**TEKT1 (Tektin-1) in Homo sapiens**

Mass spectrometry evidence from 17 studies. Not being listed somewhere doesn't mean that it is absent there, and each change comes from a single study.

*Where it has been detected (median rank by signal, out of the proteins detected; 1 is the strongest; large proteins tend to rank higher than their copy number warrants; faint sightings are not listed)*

- sperm	#300 of 2600 (9 studies, middle half 290 to 370)
- small airway	#340 of 2600 (1 study)
- nasal epithelium ALI culture	#570 of 4300 (1 study)
- nasal epithelium ALI culture (Homo sapiens with Severe acute respiratory syndrome coronavirus 2)	#600 of 4300 (1 study)
- bronchoalveolar lavage fluid	#1000 of 4600 (1 study)
- honeycomb cyst airway	#1100 of 3500 (1 study)
- air-liquid interface bronchial epithelial cultures (Homo sapiens with Rhinovirus C)	#960 of 1900 (1 study)
- lung airway cells	#910 of 1500 (1 study)
- bronchial epithelial cells	#1900 of 3700 (1 study)

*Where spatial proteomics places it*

- cytosol	NCI-H2009 cells

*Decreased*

- p53 signature vs FOXJ1-negative epithelium, in laser-microdissected epithelial cells from human fallopian tube lesions and high-grade serous carcinoma: quantified only in FOXJ1 negative (n=5)

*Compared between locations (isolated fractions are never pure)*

- FOXJ1-positive vs FOXJ1-negative epithelium, in laser-microdissected epithelial cells from human fallopian tube lesions and high-grade serous carcinoma: 2× higher (n=25)